Heme/hemin ABC transporter, periplasmic heme/hemin-binding protein (PP_4689), Pseudomonas putida

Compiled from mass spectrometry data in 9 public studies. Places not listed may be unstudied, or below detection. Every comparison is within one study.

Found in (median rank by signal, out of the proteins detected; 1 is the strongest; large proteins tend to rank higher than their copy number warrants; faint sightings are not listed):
* cultured cells [no. 1100 of 2100 (8 studies, middle half 720 to 1300)]

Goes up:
* Pseudomonas putida KT2440 strain HGL0500 cultured in M9 glucose medium | isoprenol vs no isoprenol | 2x (n=3)
* cells of engineered Pseudomonas putida KT2440 strains | evolved strain LSM1 vs parental strain JE3692, both in glucose minimal medium | quantified only in Evolved glucose (n=4)
* cells of engineered Pseudomonas putida KT2440 strains | evolved strain LSM1 vs parental strain JE3692, both in high sugar mixture medium | quantified only in Evolved sugar mix (n=4)
* Pseudomonas putida KT2440 engineered strain 2595 | 24 h vs 8 h in tubes | 1.7x (n=3)
* Pseudomonas putida KT2440 CRISPRi strains engineered for isoprenol production | CRISPRi PP_0368+PP_0437 vs control strain | 2.9x (n=3)
* Pseudomonas putida KT2440 CRISPRi strains engineered for isoprenol production | CRISPRi PP_0368+PP_0751+PP_0812+PP_0815 vs control strain | 3.2x (n=3)
* Pseudomonas putida KT2440 CRISPRi strains engineered for isoprenol production | CRISPRi PP_0368+PP_0812+PP_4189 vs control strain | 4x (n=3)
* Pseudomonas putida KT2440 CRISPRi strains engineered for isoprenol production | CRISPRi PP_0812+PP_0813+PP_1317 vs control strain | 3x (n=3); this study has 2 more such comparisons

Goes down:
* Pseudomonas putida KT2440 strain HGL0640 cultured in M9 glucose medium | isoprenol vs no isoprenol | 5x (n=3)
* cells of engineered Pseudomonas putida KT2440 strains | high sugar mixture vs glucose minimal medium, evolved strain LSM1 | 1.7x (n=4)
* Pseudomonas putida KT2440 wild-type cells carrying plasmid pTE518 | 1 g/L isoprenol vs glucose | 2.5x (n=2)
* Pseudomonas putida KT2440 wild-type cells carrying plasmid pTE518 | 2 g/L isoprenol vs glucose | 3.6x (n=2)
* Pseudomonas putida KT2440 cells | 50 uM PQQ vs DMSO, start-phase culture | 1.9x (n=4)